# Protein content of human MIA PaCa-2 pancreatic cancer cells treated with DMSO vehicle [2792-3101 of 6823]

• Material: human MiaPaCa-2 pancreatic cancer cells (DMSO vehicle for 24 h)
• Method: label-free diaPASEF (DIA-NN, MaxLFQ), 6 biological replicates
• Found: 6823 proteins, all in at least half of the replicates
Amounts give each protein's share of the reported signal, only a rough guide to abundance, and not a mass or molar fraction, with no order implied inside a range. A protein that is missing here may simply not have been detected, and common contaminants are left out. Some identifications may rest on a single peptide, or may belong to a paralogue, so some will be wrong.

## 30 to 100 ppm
Angio-associated migratory cell protein (AAMP) [Q13685]; ATP-binding cassette sub-family B member 10, mitochondrial (ABCB10) [Q9NRK6]; Iron-sulfur clusters transporter ABCB7, mitochondrial (ABCB7) [O75027]; Active breakpoint cluster region-related protein (ABR) [Q12979]; A disintegrin and metalloproteinase with thrombospondin motifs 1 (ADAMTS1) [Q9UHI8]; ATPase family gene 2 protein homolog A (AFG2A) [Q8NB90]; Agrin (AGRN) [O00468]; A-kinase anchor protein 8-like (AKAP8L) [Q9ULX6]; 1,5-anhydro-D-fructose reductase (AKR1E2) [Q96JD6]; Aldehyde dehydrogenase family 3 member B1 (ALDH3B1/ALDH3B2/ALDH3A2) [P43353]; Centrosome-associated protein ALMS1 (ALMS1) [Q8TCU4]; E3 ubiquitin-protein ligase AMFR (AMFR) [Q9UKV5]; Anaphase-promoting complex subunit 4 (ANAPC4) [Q9UJX5]; Serine/threonine-protein phosphatase 6 regulatory ankyrin repeat subunit A (ANKRD28) [O15084]; AP-3 complex subunit sigma-1 (AP3S1) [Q92572]; ADP-ribosylation factor GTPase-activating protein 1 (ARFGAP1) [Q8N6T3]; Arfaptin-2 (ARFIP2) [P53365]; ADP-ribosylation factor-like protein 6-interacting protein 4 (ARL6IP4) [Q66PJ3]; Damage-control phosphatase ARMT1 (ARMT1) [Q9H993]; Histone chaperone ASF1B (ASF1B/ASF1A) [Q9NVP2]; V-type proton ATPase subunit G 1 (ATP6V1G1) [O75348]; Lipid droplet-regulating VLDL assembly factor AUP1 (AUP1) [Q9Y679].
2-oxoisovalerate dehydrogenase subunit beta, mitochondrial (BCKDHB) [P21953]; Bcl-2-like protein 1 (BCL2L1) [Q07817]; D-beta-hydroxybutyrate dehydrogenase, mitochondrial (BDH1) [Q02338]; Myc box-dependent-interacting protein 1 (BIN1) [O00499]; BRO1 domain-containing protein BROX (BROX) [Q5VW32]; BUD13 homolog (BUD13) [Q9BRD0]; 18S rRNA (guanine-N(7))-methyltransferase (BUD23) [O43709]; Nuclear nucleic acid-binding protein C1D (C1D) [Q13901]; Calcium-binding and coiled-coil domain-containing protein 2 (CALCOCO2) [Q13137]; Coiled-coil domain-containing protein 22 (CCDC22) [O60826]; Cell division cycle protein 16 homolog (CDC16) [Q13042]; Pre-mRNA-processing factor 17 (CDC40) [O60508]; Serine/threonine-protein kinase MRCK beta (CDC42BPB) [Q9Y5S2]; Cyclin-dependent kinase 13 (CDK13/CDK12) [Q14004]; Cyclin-dependent kinase 7 (CDK7) [P50613]; Chitinase domain-containing protein 1 (CHID1) [Q9BWS9]; Charged multivesicular body protein 1b (CHMP1B) [Q7LBR1]; Charged multivesicular body protein 5 (CHMP5) [Q9NZZ3]; CLIP-associating protein 2 (CLASP2/CLASP1) [O75122]; H(+)/Cl(-) exchange transporter 7 (CLCN7) [P51798]; ATP-dependent Clp protease proteolytic subunit, mitochondrial (CLPP) [Q16740]; Cytochrome c oxidase assembly factor 7 (COA7) [Q96BR5].
COP9 signalosome complex subunit 8 (COPS8) [Q99627]; Atypical kinase COQ8A, mitochondrial (COQ8A) [Q8NI60]; Cyclic AMP-responsive element-binding protein 1 (CREB1) [P16220]; Rootletin (CROCC) [Q5TZA2]; C-reactive protein (CRP) [P02741]; Cleavage stimulation factor subunit 2 tau variant (CSTF2T) [Q9H0L4]; Catenin alpha-1 (CTNNA1) [P35221]; Lysosomal protective protein (CTSA) [P10619]; Cathepsin Z (CTSZ) [Q9UBR2]; Cysteine-rich and transmembrane domain-containing protein 1 (CYSTM1) [Q9H1C7]; DDB1- and CUL4-associated factor 1 (DCAF1) [Q9Y4B6]; Dephospho-CoA kinase domain-containing protein (DCAKD) [Q8WVC6]; DNA damage-binding protein 2 (DDB2) [Q92466]; Discoidin domain-containing receptor 2 (DDR2) [Q16832]; DENN domain-containing protein 4C (DENND4C) [Q5VZ89]; Derlin-1 (DERL1) [Q9BUN8]; ATP-dependent RNA helicase DHX30 (DHX30) [Q7L2E3]; ATP-dependent RNA helicase DHX33 (DHX33) [Q9H6R0]; Death-inducer obliterator 1 (DIDO1) [Q9BTC0]; DNA (cytosine-5)-methyltransferase 1 (DNMT1) [P26358]; UDP-N-acetylglucosamine--dolichyl-phosphate N-acetylglucosaminephosphotransferase (DPAGT1) [Q9H3H5]; Dihydropyrimidinase-related protein 4 (DPYSL4) [O14531].
Dynein light chain roadblock-type 1 (DYNLRB1) [Q9NP97]; Elongation factor-like GTPase 1 (EFL1) [Q7Z2Z2]; Very long chain fatty acid elongase 1 (ELOVL1) [Q9BW60]; Epidermal growth factor receptor substrate 15-like 1 (EPS15L1) [Q9UBC2]; General transcription and DNA repair factor IIH helicase/translocase subunit XPB (ERCC3) [P19447]; Chimeric ERCC6-PGBD3 protein (ERCC6) [P0DP91]; DNA excision repair protein ERCC-6-like (ERCC6L) [Q2NKX8]; Exonuclease 3'-5' domain-containing protein 2 (EXD2) [Q9NVH0]; Exocyst complex component 1 (EXOC1) [Q9NV70]; Exocyst complex component 5 (EXOC5) [O00471]; Protein FAM3C (FAM3C) [Q92520]; F-box only protein 2 (FBXO2) [Q9UK22]; Squalene synthase (FDFT1) [P37268]; Fermitin family homolog 1 (FERMT1) [Q9BQL6]; Fibroblast growth factor 2 (FGF2) [P09038]; Peptidyl-prolyl cis-trans isomerase FKBP8 (FKBP8) [Q14318]; Formin-like protein 1 (FMNL1/FMNL2) [O95466]; Protein farnesyltransferase/geranylgeranyltransferase type-1 subunit alpha (FNTA) [P49354]; FAD-dependent oxidoreductase domain-containing protein 1 (FOXRED1) [Q96CU9]; 40S small subunit processome assembly factor 1 (FSAF1) [Q8NDD1]; Galactokinase (GALK1) [P51570]; Transcriptional repressor p66-alpha (GATAD2A) [Q86YP4].
Glutamine amidotransferase-like class 1 domain-containing protein 1 (GATD1) [Q8NB37]; Glutamate--cysteine ligase catalytic subunit (GCLC) [P48506]; Vitamin K-dependent gamma-carboxylase (GGCX) [P38435]; GRB10-interacting GYF protein 2 (GIGYF2) [Q6Y7W6]; Glomulin (GLMN) [Q92990]; Ganglioside GM2 activator (GM2A) [P17900]; GDP-mannose 4,6 dehydratase (GMDS) [O60547]; Mannose-1-phosphate guanylyltransferase regulatory subunit alpha (GMPPA) [Q96IJ6]; Mannose-1-phosphate guanylyltransferase catalytic subunit beta (GMPPB) [Q9Y5P6]; Dihydroxyacetone phosphate acyltransferase (GNPAT) [O15228]; Golgi phosphoprotein 3 (GOLPH3) [Q9H4A6]; G patch domain-containing protein 4 (GPATCH4) [Q5T3I0]; G-protein coupled receptor 37-like 1 (GPR37L1) [O60883]; Alanine aminotransferase 1 (GPT) [P24298]; Alanine aminotransferase 2 (GPT2) [Q8TD30]; Phospholipid hydroperoxide glutathione peroxidase GPX4 (GPX4) [P36969]; Transcription initiation factor IIE subunit beta (GTF2E2) [P29084]; General transcription factor IIH subunit 1 (GTF2H1) [P32780]; General transcription factor IIH subunit 2 (GTF2H2/GTF2H2C) [Q13888]; General transcription factor 3C polypeptide 3 (GTF3C3) [Q9Y5Q9]; GTP-binding protein 1 (GTPBP1) [O00178]; Guanylate kinase (GUK1) [Q16774].
GDH/6PGL endoplasmic bifunctional protein (H6PD) [O95479]; Hydroxyacylglutathione hydrolase, mitochondrial (HAGH) [Q16775]; Histone acetyltransferase type B catalytic subunit (HAT1) [O14929]; HCLS1-associated protein X-1 (HAX1) [O00165]; Porphobilinogen deaminase (HMBS) [P08397]; GTPase HRas (HRAS) [P01112]; Immunoglobulin-binding protein 1 (IGBP1) [P78318]; Scaffold protein ILK (ILK) [Q13418]; Importin-11 (IPO11) [Q9UI26]; Ubiquitin-like protein ISG15 (ISG15) [P05161]; Tyrosine-protein kinase JAK3 (JAK3) [P52333]; Histone acetyltransferase KAT5 (KAT5) [Q92993]; BTB/POZ domain-containing protein KCTD18 (KCTD18) [Q6PI47]; Lysine-specific histone demethylase 1A (KDM1A) [O60341]; Lysine-specific demethylase 3B (KDM3B) [Q7LBC6]; Lysine-specific demethylase 5C (KDM5C) [P41229]; Kinesin-like protein KIF1B (KIF1B/KIF1A) [O60333]; Kin of IRRE-like protein 1 (KIRREL1) [Q96J84]; GTPase KRas (KRAS) [P01116]; Lipid droplet-associated hydrolase (LDAH) [Q9H6V9]; VIP36-like protein (LMAN2L) [Q9H0V9]; Lipoma-preferred partner (LPP) [Q93052].
Leucine-rich repeat and WD repeat-containing protein 1 (LRWD1) [Q9UFC0]; Protein LTV1 homolog (LTV1) [Q96GA3]; LYR motif-containing protein 4 (LYRM4) [Q9HD34]; Mannosyl-oligosaccharide 1,2-alpha-mannosidase IB (MAN1A2) [O60476]; Endoplasmic reticulum mannosyl-oligosaccharide 1,2-alpha-mannosidase (MAN1B1) [Q9UKM7]; E3 ubiquitin-protein ligase MARCHF5 (MARCHF5) [Q9NX47]; Enoyl-[acyl-carrier-protein] reductase, mitochondrial (MECR) [Q9BV79]; Menin (MEN1) [O00255]; tRNA (guanine-N(7)-)-methyltransferase (METTL1) [Q9UBP6]; rRNA N(6)-adenosine-methyltransferase METTL5 (METTL5) [Q9NRN9]; Microfibrillar-associated protein 1 (MFAP1) [P55081]; Major facilitator superfamily domain-containing protein 10 (MFSD10) [Q14728]; Alpha-1,3-mannosyl-glycoprotein 2-beta-N-acetylglucosaminyltransferase (MGAT1) [P26572]; Melanoma inhibitory activity protein 2 (MIA2) [Q96PC5]; [F-actin]-monooxygenase MICAL2 (MICAL2) [O94851]; Corrinoid adenosyltransferase MMAB (MMAB) [Q96EY8]; Large ribosomal subunit protein bL32m (MRPL32) [Q9BYC8]; Large ribosomal subunit protein mL40 (MRPL40) [Q9NQ50]; Large ribosomal subunit protein mL51 (MRPL51) [Q4U2R6]; Small ribosomal subunit protein mS25 (MRPS25) [P82663]; Transcription termination factor 3, mitochondrial (MTERF3) [Q96E29]; Mitochondrial fission regulator 1-like (MTFR1L) [Q9H019].
5-taurinomethyluridine-[tRNA] synthase subunit MTO1, mitochondrial (MTO1) [Q9Y2Z2]; Metaxin-1 (MTX1) [Q13505]; Nibrin (NBN) [O60934]; NEDD4 family-interacting protein 1 (NDFIP1) [Q9BT67]; Protein arginine methyltransferase NDUFAF7, mitochondrial (NDUFAF7) [Q7L592]; NADH dehydrogenase [ubiquinone] 1 beta subcomplex subunit 5, mitochondrial (NDUFB5) [O43674]; NADH dehydrogenase [ubiquinone] 1 beta subcomplex subunit 6 (NDUFB6) [O95139]; NADH dehydrogenase [ubiquinone] 1 beta subcomplex subunit 9 (NDUFB9) [Q9Y6M9]; Adaptin ear-binding coat-associated protein 1 (NECAP1) [Q8NC96]; Adaptin ear-binding coat-associated protein 2 (NECAP2) [Q9NVZ3]; E3 ubiquitin-protein ligase NEDD4 (NEDD4/NEDD4L) [P46934]; Serine/threonine-protein kinase Nek4 (NEK4) [P51957]; Negative elongation factor A (NELFA) [Q9H3P2]; Negative elongation factor E (NELFE) [P18615]; Neudesin (NENF) [Q9UMX5]; NHL repeat-containing protein 2 (NHLRC2) [Q8NBF2]; Nipped-B-like protein (NIPBL) [Q6KC79]; NF-kappa-B-activating protein (NKAP) [Q8N5F7]; Probable aminopeptidase NPEPL1 (NPEPL1) [Q8NDH3]; NudC domain-containing protein 2 (NUDCD2) [Q8WVJ2]; ADP-ribose pyrophosphatase, mitochondrial (NUDT9) [Q9BW91]; Nucleoporin NUP188 (NUP188) [Q5SRE5].
Protein odr-4 homolog (ODR4) [Q5SWX8]; Prolyl 3-hydroxylase OGFOD1 (OGFOD1) [Q8N543]; ORM1-like protein 3 (ORMDL3/ORMDL1) [Q8N138]; Succinyl-CoA:3-ketoacid coenzyme A transferase 1, mitochondrial (OXCT1) [P55809]; Protein kinase C and casein kinase substrate in neurons protein 3 (PACSIN3) [Q9UKS6]; RNA polymerase II-associated factor 1 homolog (PAF1) [Q8N7H5]; Poly(A) polymerase alpha (PAPOLA) [P51003]; Beta-parvin (PARVB/PARVA) [Q9HBI1]; Ethanolamine-phosphate cytidylyltransferase (PCYT2) [Q99447]; Phosphorylated adapter RNA export protein (PHAX) [Q9H814]; PHD finger protein 3 (PHF3) [Q92576]; PITH domain-containing protein 1 (PITHD1) [Q9GZP4]; Putative phospholipase B-like 2 (PLBD2) [Q8NHP8]; Pleckstrin homology domain-containing family B member 2 (PLEKHB2) [Q96CS7]; Patatin-like phospholipase domain-containing protein 6 (PNPLA6) [Q8IY17]; DNA-directed RNA polymerase I subunit RPA2 (POLR1B) [Q9H9Y6]; DNA-directed RNA polymerases I, II, and III subunit RPABC4 (POLR2K) [P53803]; Nuclear envelope pore membrane protein POM 121C (POM121C/POM121) [A8CG34]; Liprin-alpha-1 (PPFIA1) [Q13136]; Periphilin-1 (PPHLN1) [Q8NEY8]; Protein phosphatase 1F (PPM1F) [P49593]; Protoporphyrinogen oxidase (PPOX) [P50336].
Serine/threonine-protein phosphatase 2A 56 kDa regulatory subunit gamma isoform (PPP2R5C/PPP2R5D) [Q13362]; Serine/threonine-protein phosphatase 2B catalytic subunit beta isoform (PPP3CB/PPP3CA) [P16298]; 5'-AMP-activated protein kinase subunit beta-2 (PRKAB2/PRKAB1) [O43741]; 5'-AMP-activated protein kinase subunit gamma-1 (PRKAG1/PRKAG2) [P54619]; Protein PRRC2A (PRRC2A) [P48634]; Protein PRRC2B (PRRC2B) [Q5JSZ5]; Presenilin-1 (PSEN1/PSEN2) [P49768]; Prostaglandin E synthase (PTGES) [O14684]; Prostaglandin reductase 3 (PTGR3) [Q8N4Q0]; Focal adhesion kinase 1 (PTK2) [Q05397]; Protein tyrosine phosphatase type IVA 2 (PTP4A2/PTP4A1) [Q12974]; Tyrosine-protein phosphatase non-receptor type 12 (PTPN12) [Q05209]; Pseudouridine-5'-phosphatase (PUDP) [Q08623]; Pumilio homolog 2 (PUM2) [Q8TB72]; Partner of Y14 and mago (PYM1) [Q9BRP8]; Uncharacterized protein FLJ45252 (Q6ZSR9); Sulfhydryl oxidase 2 (QSOX2) [Q6ZRP7]; Ras-related protein Rab-23 (RAB23) [Q9ULC3]; Ras-related protein Rab-5B (RAB5B) [P61020]; Ras-related protein Rab-6B (RAB6B) [Q9NRW1]; Ras-related protein Rab-6D (RAB6D/RAB6C) [Q53S08]; Ran-binding protein 6 (RANBP6) [O60518].
RNA-binding protein 26 (RBM26/RBM27) [Q5T8P6]; RNA-binding protein 6 (RBM6/RBM10) [P78332]; RNA-binding motif protein, X-linked 2 (RBMX2) [Q9Y388]; RNA exonuclease 4 (REXO4) [Q9GZR2]; Replication factor C subunit 2 (RFC2) [P35250]; Replication factor C subunit 3 (RFC3) [P40938]; Replication factor C subunit 4 (RFC4) [P35249]; Rhomboid domain-containing protein 2 (RHBDD2) [Q6NTF9]; Serine/threonine-protein kinase RIO3 (RIOK3) [O14730]; Receptor-interacting serine/threonine-protein kinase 1 (RIPK1) [Q13546]; RNA polymerase II-associated protein 3 (RPAP3) [Q9H6T3]; Ribosomal RNA-processing protein 7 homolog A (RRP7A) [Q9Y3A4]; Ribosomal RNA-processing protein 8 (RRP8) [O43159]; Arginine/serine-rich coiled-coil protein 2 (RSRC2) [Q7L4I2]; Protein SAAL1 (SAAL1) [Q96ER3]; Deoxynucleoside triphosphate triphosphohydrolase SAMHD1 (SAMHD1) [Q9Y3Z3]; Protein strawberry notch homolog 1 (SBNO1) [A3KN83]; Secretory carrier-associated membrane protein 4 (SCAMP4) [Q969E2]; SEC14-like protein 2 (SEC14L2) [O76054]; Protein transport protein Sec24B (SEC24B) [O95487]; Protein transport protein Sec24D (SEC24D) [O94855]; Serine incorporator 3 (SERINC3) [Q13530].
Splicing factor 3B subunit 4 (SF3B4) [Q15427]; Sideroflexin-4 (SFXN4) [Q6P4A7]; Phosphatidylcholine:ceramide cholinephosphotransferase 2 (SGMS2) [Q8NHU3]; N-sulphoglucosamine sulphohydrolase (SGSH) [P51688]; Solute carrier family 12 member 7 (SLC12A7) [Q9Y666]; Zinc transporter ZIP10 (SLC39A10) [Q9ULF5]; Ribosome biogenesis protein SLX9 homolog (SLX9) [Q9NSI2]; Stromal membrane-associated protein 2 (SMAP2) [Q8WU79]; SWI/SNF complex subunit SMARCC2 (SMARCC2/SMARCC1) [Q8TAQ2]; Survival motor neuron protein (SMN1) [Q16637]; Sphingomyelin phosphodiesterase 4 (SMPD4) [Q9NXE4]; Protein-lysine N-trimethyltransferase SMYD5 (SMYD5) [Q6GMV2]; Steroid receptor RNA activator 1 (SRA1) [Q9HD15]; Serglycin (SRGN) [P10124]; Cohesin subunit SA-2 (STAG2) [Q8N3U4]; Stromal interaction molecule 1 (STIM1) [Q13586]; Serine/threonine-protein kinase 24 (STK24) [Q9Y6E0]; E3 ubiquitin-protein ligase CHIP (STUB1) [Q9UNE7]; Syntaxin-binding protein 1 (STXBP1) [P61764]; Syntaxin-binding protein 5 (STXBP5) [Q5T5C0]; Surfeit locus protein 1 (SURF1) [Q15526]; Supervillin (SVIL) [O95425].
Transforming acidic coiled-coil-containing protein 1 (TACC1) [O75410]; Antigen peptide transporter 2 (TAP2/ABCB10/ABCB8) [Q03519]; Protein TASOR 2 (TASOR2) [Q5VWN6]; Deoxyribonuclease TATDN1 (TATDN1) [Q6P1N9]; TBC1 domain family member 23 (TBC1D23) [Q9NUY8]; Tubulin-specific chaperone C (TBCC) [Q15814]; Transcription elongation factor A protein-like 4 (TCEAL4) [Q96EI5]; Testis-expressed protein 264 (TEX264) [Q9Y6I9]; Thymidine kinase 2, mitochondrial (TK2) [O00142]; Protein lifeguard 3 (TMBIM1) [Q969X1]; BOS complex subunit TMEM147 (TMEM147) [Q9BVK8]; Trimeric intracellular cation channel type B (TMEM38B) [Q9NVV0]; Tensin-3 (TNS3) [Q68CZ2]; Toll-interacting protein (TOLLIP) [Q9H0E2]; TOM1-like protein 1 (TOM1L1) [O75674]; Torsin-1A-interacting protein 2 (TOR1AIP2) [Q8NFQ8]; TOX high mobility group box family member 4 (TOX4) [O94842]; Tumor necrosis factor receptor type 1-associated DEATH domain protein (TRADD) [Q15628]; Trafficking protein particle complex subunit 5 (TRAPPC5) [Q8IUR0]; E3 ubiquitin-protein ligase TRIM47 (TRIM47) [Q96LD4]; Thyroid receptor-interacting protein 11 (TRIP11) [Q15643]; Thyroid receptor-interacting protein 6 (TRIP6) [Q15654].
Short transient receptor potential channel 4 (TRPC4) [Q9UBN4]; TSC22 domain family protein 2 (TSC22D2/TSC22D1/TSC22D4) [O75157]; Tetratricopeptide repeat protein 19, mitochondrial (TTC19) [Q6DKK2]; Tetratricopeptide repeat protein 4 (TTC4) [O95801]; Thioredoxin-like protein 4A (TXNL4A) [P83876]; Ubiquitin-conjugating enzyme E2 D1 (UBE2D1/UBE2D4) [P51668]; Ubiquitin domain-containing protein UBFD1 (UBFD1) [O14562]; E3 ubiquitin-protein ligase UHRF2 (UHRF2) [Q96PU4]; Uracil-DNA glycosylase (UNG) [P13051]; Ubiquitin carboxyl-terminal hydrolase 15 (USP15) [Q9Y4E8]; Vacuolar protein sorting-associated protein 45 (VPS45) [Q9NRW7]; Actin-binding protein WASF2 (WASF2) [Q9Y6W5]; WASH complex subunit 4 (WASHC4) [Q2M389]; Wolframin (WFS1) [O76024]; Protein Wiz (WIZ) [O95785]; Protein Wnt-9a (WNT9A) [O14904]; YTH domain-containing family protein 2 (YTHDF2) [Q9Y5A9]; Zinc finger CCCH domain-containing protein 14 (ZC3H14) [Q6PJT7]; Zinc finger C3HC-type protein 1 (ZC3HC1) [Q86WB0]; Zinc finger protein 292 (ZNF292) [O60281]; Cytoplasmic 60S subunit biogenesis factor ZNF622 (ZNF622) [Q969S3]; Zinc finger protein 687 (ZNF687) [Q8N1G0].
Zinc finger and SCAN domain-containing protein 21 (ZSCAN21) [Q9Y5A6]; Centromere/kinetochore protein zw10 homolog (ZW10) [O43264].